Rattus norvegicus Adck5, AarF domain containing kinase 5

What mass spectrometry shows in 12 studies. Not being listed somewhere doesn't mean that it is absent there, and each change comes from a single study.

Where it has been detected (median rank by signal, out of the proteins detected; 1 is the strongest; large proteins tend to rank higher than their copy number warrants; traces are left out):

- liver | no. 1800 of 3700 (5 studies, 1100 to 2500)
- kidney tubules | no. 2600 of 5900 (1 study)
- glomerulus | no. 3500 of 6200 (1 study)
- kidney | no. 4200 of 7600 (2 studies, 3800 to 4700)
- heart | no. 3700 of 5700 (2 studies, 3100 to 4300)
- hippocampus | no. 5200 of 8500 (2 studies)

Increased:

- membrane-enriched fraction of rat L6 myoblast cell line differentiated into myotubes | 3 days of differentiation vs undifferentiated myoblasts | 1.3-fold (n=3)
- membrane-enriched fraction of rat L6 myoblast cell line differentiated into myotubes | 7-day myotubes vs undifferentiated myoblasts | 1.4-fold (n=3)